# 15(S)-HETE

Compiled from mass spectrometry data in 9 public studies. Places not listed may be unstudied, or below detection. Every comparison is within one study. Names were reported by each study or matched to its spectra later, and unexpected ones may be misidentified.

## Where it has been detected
  blood plasma (Mus musculus)  3 studies
  blood plasma (Homo sapiens)  1 study
  blood (Homo sapiens)  1 study
  liver (Macaca fascicularis)  1 study
  hepatic portal vein serum (Macaca fascicularis)  1 study
  cecal contents (Mus musculus)  1 study
  C10 cells (Mus musculus)  1 study

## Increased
  cecal contents of C57BL/6J mice | high-fat diet (placebo water) vs chow diet | 2.5x (n=3)
  thioglycollate-elicited peritoneal macrophages of male mice | high cholesterol/high fat diet vs normal diet, both wild type | 2.5x (n=9)

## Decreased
  cecal contents of C57BL/6J mice | metronidazole vs placebo, both on high-fat diet | 2.6x (n=4)
  thioglycollate-elicited peritoneal macrophages of male mice | high cholesterol/high fat diet vs normal diet, both Ldlr knockout | 6x (n=9)
  thioglycollate-elicited peritoneal macrophages of male mice | Ldlr knockout vs wild type, both on high cholesterol/high fat diet | 9.4x (n=9)